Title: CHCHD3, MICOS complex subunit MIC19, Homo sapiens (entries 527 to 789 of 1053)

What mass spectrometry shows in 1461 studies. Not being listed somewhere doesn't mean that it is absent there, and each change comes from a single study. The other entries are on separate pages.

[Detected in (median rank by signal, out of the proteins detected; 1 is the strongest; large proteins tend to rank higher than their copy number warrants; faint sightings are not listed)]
- naive pluripotent stem cells; rank 1200 of 4300 (1 study)
- MKL-1 cells (Homo sapiens with Merkel cell polyomavirus); rank 1100 of 3900 (1 study)
- limbal epithelial stem cells; rank 1100 of 4100 (1 study)
- pancreatic stroma; rank 790 of 2000 (1 study)
- pancreas; rank 1100 of 3600 (6 studies, 930 to 2800)
- HepAD38 cells; rank 1200 of 4400 (1 study)
- Caco-2 cells; rank 1200 of 4900 (6 studies, 930 to 3300)
- myotubes; rank 1100 of 3700 (2 studies, 940 to 1200)
- MOLT-16 cells; rank 1000 of 3400 (1 study)
- coronary artery endothelial cells; rank 1200 of 4700 (3 studies, 1000 to 1500)
- colon submucosa/wall; rank 980 of 3000 (1 study)
- fibroblasts (Homo sapiens with human cytomegalovirus); rank 1400 of 6600 (1 study)
- OPM-2 cells; rank 1600 of 8100 (1 study)
- RPTEC/TERT1 cells; rank 1000 of 3300 (2 studies, 960 to 1100)
- UPMD2 cells; rank 1000 of 3200 (1 study)
- Huh7 cells (Homo sapiens with Dengue virus); rank 770 of 1800 (1 study)
- sperm; rank 1200 of 4500 (6 studies, 920 to 2300)
- myoblasts; rank 1000 of 3400 (1 study)
- SK-HEP-1 cells; rank 1100 of 3600 (1 study)
- HGEK-16 gingival keratinocytes (Homo sapiens with Aggregatibacter aphrophilus with Aggregatibacter actinomycetemcomitans); rank 1000 of 3300 (1 study)
- vertebra; rank 1400 of 5700 (1 study)
- cancer-associated fibroblasts; rank 1500 of 6700 (2 studies, 970 to 2000)
- cardiac endothelial cells; rank 1700 of 8400 (1 study)
- dermal microvascular endothelial cells; rank 1500 of 6700 (2 studies, 1200 to 1800)
- OE19 cells; rank 1000 of 3200 (1 study)
- Ewing sarcoma xenograft tumors (Homo sapiens with Mus musculus); rank 1400 of 5600 (1 study)
- ALL-SIL cells; rank 1100 of 3300 (1 study)
- MCF10A cells; rank 1100 of 3400 (9 studies, middle half 900 to 1200)
- glioma stem cells; rank 1500 of 7000 (3 studies, 610 to 2100)
- blood platelets; rank 930 of 2600 (4 studies, 770 to 1200)
- MRC-5 cells; rank 1100 of 3500 (1 study)
- cerebellum; rank 1100 of 3700 (5 studies, 730 to 1500)
- iPSC-derived neuronal cells; rank 1600 of 7600 (1 study)
- meningioma; rank 740 of 1600 (2 studies, 720 to 760)
- A2780 cells; rank 1400 of 6100 (4 studies, 880 to 2000)
- SF188 cells; rank 970 of 2800 (1 study)
- aortic endothelial cells; rank 1700 of 8600 (1 study)
- premotor cortex; rank 1100 of 3700 (1 study)
- mesangial cells; rank 1500 of 6800 (1 study)
- endothelial colony forming cells; rank 1700 of 8300 (1 study)
- KARPAS-45 cells; rank 1100 of 3400 (1 study)
- renal proximal tubular epithelial cells; rank 1600 of 7500 (1 study)
- CCRF-CEM cells; rank 1100 of 3600 (1 study)
- brain endothelial cells; rank 1700 of 8500 (1 study)
- HCC827 cells; rank 1300 of 4500 (2 studies, 610 to 1900)
- lung endothelial cells; rank 1700 of 8500 (1 study)
- skeletal muscle myotubes; rank 1100 of 3400 (2 studies, 900 to 1300)
- LP-1 cells; rank 1700 of 8100 (1 study)
- small intestine epithelium; rank 560 of 890 (1 study)
- renal proximal tubular epithelial cells (Homo sapiens with BK polyomavirus); rank 1600 of 7500 (1 study)
- liver endothelial cells; rank 1700 of 8400 (1 study)
- H4 cells; rank 1400 of 5100 (1 study)
- BPH1 cells; rank 750 of 1600 (1 study)
- AML blasts; rank 1400 of 5800 (2 studies, 950 to 1900)
- cytotrophoblast progenitor cells; rank 1000 of 2900 (1 study)
- iPSC-derived cardiomyocyte differentiation culture; rank 1300 of 4400 (1 study)
- Capan-2 cells; rank 930 of 2400 (3 studies, 670 to 1100)
- MUTZ-3 cells; rank 1200 of 4200 (1 study)
- NCI-H660 cells; rank 1800 of 9500 (1 study)
- HPDE cells; rank 960 of 2500 (1 study)
- HGEK-16 gingival keratinocytes (Homo sapiens with Aggregatibacter aphrophilus); rank 1100 of 3300 (1 study)
- OECM-1 cells; rank 1600 of 6700 (1 study)
- 786-O cells; rank 890 of 2200 (1 study)
- medulloblastoma; rank 1700 of 7700 (2 studies, 1400 to 2000)
- skin fibroblasts; rank 1200 of 4300 (8 studies, middle half 900 to 1500)
- UPMM3 cells; rank 1100 of 3200 (1 study)
- HPAF-II cells; rank 1000 of 2700 (3 studies, 360 to 1200)
- urinary bladder; rank 1300 of 4600 (1 study)
- neural stem cell spheroids; rank 990 of 2600 (1 study)
- Expi293F cells; rank 1100 of 3400 (1 study)
- WaGa cells (Homo sapiens with Merkel cell polyomavirus); rank 1200 of 4200 (1 study)
- blood outgrowth endothelial cells; rank 1800 of 8300 (1 study)
- HGEK-16 gingival keratinocytes; rank 1100 of 3100 (1 study)
- ECRF24 cells; rank 1100 of 3300 (1 study)
- bone marrow plasma cells; rank 1400 of 4900 (2 studies, 270 to 2500)
- SK-BR-3 cells; rank 1300 of 4500 (2 studies, 790 to 1800)
- colorectal tumor; rank 1200 of 4000 (5 studies, 840 to 1300)
- PL45 cells; rank 970 of 2500 (1 study)
- myospheres; rank 960 of 2500 (1 study)
- C1R cells; rank 920 of 2200 (1 study)
- BJ-5ta cells; rank 1600 of 6400 (1 study)
- HPNE cells; rank 1400 of 4900 (1 study)
- kidney organoids; rank 1200 of 3800 (2 studies, 1000 to 1400)
- HPAC cells; rank 960 of 2400 (3 studies, 920 to 1700)
- jejunal enterocytes; rank 1500 of 6200 (1 study)
- LN-229 cells; rank 1100 of 2900 (1 study)
- temporal artery; rank 1300 of 4200 (1 study)
- SCC13 cells; rank 1300 of 4400 (1 study)
- TEX cells; rank 1600 of 6800 (1 study)
- intestinal epithelial cell monolayers; rank 1500 of 5500 (1 study)
- NCI-H838 cells; rank 1100 of 3100 (1 study)
- WM-266-4 cells; rank 990 of 2500 (1 study)
- C-28/I2 cells; rank 1200 of 3800 (1 study)
- fibroblastic foci; rank 890 of 2000 (2 studies, 790 to 990)
- dorsolateral prefrontal cortex; rank 1100 of 2800 (1 study)
- H1792 cells; rank 1100 of 2900 (1 study)
- DU145 cells; rank 1600 of 6200 (2 studies, 960 to 2200)
- H226 cells; rank 1100 of 3100 (1 study)
- LOUCY cells; rank 1200 of 3600 (1 study)
- esophagus; rank 1100 of 2800 (6 studies, 610 to 1400)
- tubulointerstitium; rank 720 of 1300 (1 study)
- ovary; rank 1200 of 3600 (2 studies, 1200 to 1300)
- dentate gyrus; rank 1400 of 4900 (1 study)
- UPMM2 cells; rank 1100 of 3000 (1 study)
- mature scar; rank 760 of 1400 (1 study)
- Hs 766T cells; rank 1000 of 2400 (2 studies, 970 to 1000)
- NBL-S cells; rank 1300 of 3900 (1 study)
- PC-3 cells; rank 1600 of 6400 (9 studies, middle half 1100 to 1800)
- ChiPS4 cells; rank 1300 of 3900 (1 study)
- VM-Cub-1 cells; rank 1000 of 2400 (1 study)
- intestinal organoid monolayers (Homo sapiens with microbial community); rank 1600 of 6300 (1 study)
- visceral adipose tissue; rank 1000 of 2400 (2 studies, 890 to 1100)
- OE33 cells; rank 1400 of 4600 (2 studies, 1100 to 1700)
- fibroblasts; rank 1600 of 5700 (6 studies, 680 to 2200)
- skin organoid epidermis; rank 1700 of 7100 (1 study)
- HFF-1 cells; rank 1500 of 5400 (3 studies, 660 to 1900)
- HFFF-TERT fibroblasts; rank 1700 of 6900 (2 studies, 1300 to 2100)
- low-density neutrophils; rank 1200 of 3200 (1 study)
- bone marrow stromal cells; rank 1100 of 2800 (2 studies, 700 to 1500)
- umbilical vein endothelial cells; rank 1300 of 4100 (6 studies, 520 to 2200)
- HFFF-TERT fibroblasts (Homo sapiens with Vaccinia virus); rank 1700 of 6900 (2 studies, 1300 to 2100)
- breast cell lines; rank 1000 of 2300 (1 study)
- HPB-ALL cells; rank 1200 of 3200 (1 study)
- alveoli; rank 780 of 1400 (1 study)
- metastatic tumor; rank 960 of 2100 (1 study)
- infrarenal aorta; rank 1000 of 2300 (1 study)
- LNCaP cells; rank 1600 of 6000 (7 studies, 720 to 2400)
- urothelial cells (Homo sapiens with BK polyomavirus); rank 1800 of 7500 (1 study)
- Huh7 cells (Homo sapiens with Zika virus); rank 900 of 1800 (1 study)
- 92-1 cells; rank 1200 of 2900 (1 study)
- HUVEC-CS cells; rank 1600 of 5900 (1 study)
- IGROV1 cells; rank 1500 of 5200 (1 study)
- tonsil; rank 1300 of 3600 (2 studies, 1200 to 1400)
- SNU-387 cells; rank 1700 of 6300 (2 studies, 860 to 2500)
- oral squamous cell carcinoma; rank 1400 of 4600 (1 study)
- AML cells; rank 1600 of 5800 (4 studies, 450 to 2700)
- embryo; rank 740 of 1200 (1 study)
- trophectoderm stem cells; rank 1200 of 3000 (1 study)
- craniopharyngioma; rank 1300 of 3600 (1 study)
- OV81.2 cells; rank 1800 of 7200 (1 study)
- dermis; rank 1100 of 2500 (2 studies, 980 to 1200)
- epidermal keratinocytes; rank 1200 of 2900 (3 studies, 830 to 1200)
- U2OS cells; rank 1700 of 5900 (16 studies, middle half 980 to 2300)
- oocytes; rank 950 of 1900 (1 study)
- stem cell-derived cardiomyocyte aggregates; rank 1400 of 4000 (1 study)
- endothelial cells; rank 1400 of 4300 (1 study)
- brain microvascular endothelial cells; rank 1500 of 4900 (5 studies, 940 to 1700)
- MO3.13 cells; rank 980 of 2000 (3 studies, 720 to 1300)
- trophoblast stem cells; rank 1600 of 5200 (2 studies, 950 to 2200)
- cortical organoids; rank 1500 of 4900 (4 studies, 740 to 1700)
- pluripotent stem cell-derived neurons; rank 1400 of 4100 (1 study)
- SW1990 cells; rank 1800 of 7000 (1 study)
- femoral artery; rank 1300 of 3600 (1 study)
- HFF-1 cells (Homo sapiens with Human betaherpesvirus 5); rank 1600 of 5100 (1 study)
- occipital cortex; rank 1400 of 3800 (1 study)
- PeTa cells; rank 1300 of 3700 (1 study)
- internal thoracic artery endothelial cells; rank 1200 of 3000 (1 study)
- spleen; rank 1300 of 3200 (1 study)
- H292 cells; rank 920 of 1700 (1 study)
- epidermis; rank 1100 of 2300 (3 studies, 800 to 1400)
- urothelial cells; rank 2000 of 7500 (1 study)
- olfactory neuroepithelial cells; rank 1200 of 2900 (1 study)
- iris; rank 1200 of 2800 (1 study)
- Caki-1 cells; rank 1200 of 2800 (2 studies, 1000 to 1400)
- circulating osteoprogenitor cells; rank 1200 of 2900 (1 study)
- bone marrow mesenchymal stem cells; rank 1400 of 4000 (3 studies, 720 to 2800)
- SKOV3-IP1 cells; rank 1800 of 6300 (1 study)
- hTERT-BJ-5ta fibroblasts; rank 1100 of 2300 (1 study)
- thymus; rank 1300 of 3100 (1 study)
- HBLAK cells; rank 1100 of 2400 (1 study)
- HCCLM3 cells; rank 1800 of 5800 (1 study)
- CD3+ T cells; rank 1300 of 3100 (1 study)
- ERα-CALUX cells; rank 1600 of 4700 (1 study)
- WPMY-1 cells; rank 1300 of 3100 (1 study)
- CD8+ T cell clones; rank 1200 of 2800 (1 study)
- HBEC3-KT cells; rank 1600 of 4600 (1 study)
- osteoblasts; rank 2000 of 7100 (1 study)
- HCA2 fibroblasts; rank 1000 of 2000 (1 study)
- gastric tumor tissue immune cells; rank 940 of 1600 (1 study)
- lymphoblastoid cells; rank 1400 of 3600 (2 studies, 1200 to 1600)
- bronchial epithelial cells (Homo sapiens with Severe acute respiratory syndrome-related coronavirus); rank 1700 of 5400 (1 study)
- CFPAC-1 cells; rank 1100 of 2200 (2 studies)
- UM-UC-3 cells; rank 1500 of 4100 (2 studies, 1200 to 1800)
- brainstem; rank 1500 of 4000 (1 study)
- skin; rank 1400 of 3600 (8 studies, middle half 1100 to 1600)
- AGS cells; rank 1700 of 5300 (3 studies, 1300 to 1800)
- bronchial epithelial cells (Homo sapiens with Severe acute respiratory syndrome coronavirus 2); rank 1700 of 5400 (1 study)
- glomeruli; rank 950 of 1600 (3 studies, 500 to 960)
- skull; rank 1500 of 4200 (2 studies, 1500 to 1600)
- NIH:OVCAR-3 cells; rank 1700 of 4900 (1 study)
- triple-negative breast cancer cells; rank 1100 of 2300 (1 study)
- NCI-H1568 cells; rank 2000 of 7200 (1 study)
- T47D cells; rank 1400 of 3600 (5 studies, 640 to 1700)
- jejunal mucosa; rank 1900 of 6400 (1 study)
- amnion; rank 1100 of 2100 (1 study)
- epithelial cells; rank 1300 of 2900 (1 study)
- frontal lobe; rank 1300 of 3000 (1 study)
- bone marrow reticulocytes; rank 1000 of 1700 (1 study)
- N/TERT keratinocytes; rank 1700 of 4700 (1 study)
- 2102Ep cells; rank 1400 of 3200 (1 study)
- intervertebral disc; rank 910 of 1400 (1 study)
- ABC-1 cells; rank 1400 of 3300 (1 study)
- HSC-6 cells; rank 1400 of 3200 (1 study)
- intermediate monocytes; rank 1600 of 4100 (1 study)
- NUGC cells; rank 1200 of 2200 (1 study)
- iPSC-derived cortical neurons; rank 1800 of 5500 (2 studies, 1300 to 2400)
- parietal cortex; rank 1500 of 3700 (1 study)
- paraganglioma; rank 1500 of 3500 (1 study)
- COR-L24 cells; rank 2300 of 8500 (1 study)
- Huh-7 Lunet cells; rank 1300 of 2700 (1 study)
- frontal cortex; rank 1500 of 3700 (5 studies, 650 to 2500)
- foreskin fibroblasts; rank 1400 of 3000 (3 studies, 1300 to 1400)
- cartilage chondrocytes; rank 1400 of 3100 (1 study)
- fibroblasts (Homo sapiens with Murine respirovirus); rank 2200 of 7300 (1 study)
- lung alveoli; rank 1000 of 1700 (1 study)
- olfactory bulb; rank 1400 of 3000 (2 studies, 920 to 1900)
- pancreatic tumor stroma; rank 1100 of 1900 (1 study)
- regulatory T cells; rank 1400 of 3100 (1 study)
- outer annulus fibrosus; rank 1000 of 1500 (1 study)
- iPSC-derived neurons; rank 2100 of 6800 (6 studies, 1100 to 2600)
- hippocampal graft (Homo sapiens with Mus musculus); rank 2300 of 7600 (1 study)
- lymph node; rank 1200 of 2000 (1 study)
- glomerulus; rank 1100 of 1800 (5 studies, 380 to 1500)
- lentoid bodies; rank 2400 of 8700 (1 study)
- UMRC-2 cells; rank 1300 of 2400 (1 study)
- EGI-1 cells; rank 2000 of 5800 (1 study)
- temporal lobe; rank 1600 of 3800 (1 study)
- cardiac fibroblasts; rank 1500 of 3200 (2 studies, 1400 to 1500)
- T2 cells; rank 1800 of 4700 (1 study)
- MelJuSo cells; rank 1900 of 5000 (2 studies, 1300 to 2500)
- gastric tumor stroma; rank 1000 of 1500 (1 study)
- iPS cells; rank 1700 of 3800 (4 studies, 620 to 1800)
- conventional CD4+ T cells; rank 1500 of 3000 (1 study)
- air-liquid interface bronchial epithelial cultures (Homo sapiens with Rhinovirus C); rank 1200 of 1900 (1 study)
- SCC-25 cells; rank 1500 of 3300 (1 study)
- olfactory mucosa; rank 1600 of 3300 (1 study)
- ES-2 cells; rank 1900 of 4800 (1 study)
- cultured adipocytes; rank 2100 of 6000 (1 study)
- HFF-1 cells (Homo sapiens with Monkeypox virus); rank 1500 of 3000 (1 study)
- sonicate fluid; rank 1400 of 2700 (1 study)
- thrombus; rank 1300 of 2300 (1 study)
- trigeminal ganglion; rank 1300 of 2300 (1 study)
- Tig120 fibroblasts; rank 1600 of 3500 (1 study)
- meninges; rank 1500 of 2800 (2 studies, 1100 to 1800)
- IMR-32 cells; rank 1600 of 3200 (1 study)
- osteosarcoma cells; rank 2400 of 7100 (1 study)
- adipose-derived stem cells; rank 1600 of 3100 (1 study)
- A673 cells; rank 2200 of 5900 (2 studies, 1900 to 2500)
- diffuse intrinsic pontine glioma cells; rank 1500 of 2600 (1 study)
- aortic smooth muscle cells; rank 2100 of 5300 (1 study)
- 3D bone model; rank 1700 of 3300 (1 study)
- HEK293A cells; rank 1900 of 4400 (1 study)
- jejunal enteroids; rank 2400 of 6700 (1 study)
- neutrophils; rank 1600 of 2900 (5 studies, 340 to 1600)
- blood neutrophils; rank 1700 of 3500 (8 studies, middle half 1300 to 2400)
- monocytes (Homo sapiens with Zika virus); rank 1600 of 2800 (1 study)
- bone marrow mesenchymal progenitor cells; rank 1800 of 3500 (1 study)
- iPSC-derived endothelial cells; rank 2500 of 6700 (1 study)
- cortical neurons; rank 1400 of 2200 (1 study)
- epidermis of skin equivalent; rank 1900 of 3700 (1 study)
- articular chondrocytes; rank 2600 of 7200 (1 study)
- LM3 cells; rank 2200 of 5300 (1 study)
- carotid atherosclerotic plaque; rank 2100 of 4400 (1 study)